Title: Triticum aestivum LOC123167141 Uncharacterized protein [A0A3B6TLT2]

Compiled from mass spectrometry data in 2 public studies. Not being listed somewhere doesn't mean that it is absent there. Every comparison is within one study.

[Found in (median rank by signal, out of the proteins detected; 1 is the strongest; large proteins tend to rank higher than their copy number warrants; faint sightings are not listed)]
  leaf: no. 1600 of 4100 (1 study)
  root: no. 2800 of 6100 (1 study)

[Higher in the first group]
  leaves of hydroponically grown wheat seedlings (cultivar Leningradskaya 6); drought (20% PEG-6000, 8 days) vs control: 1.3x (n=3)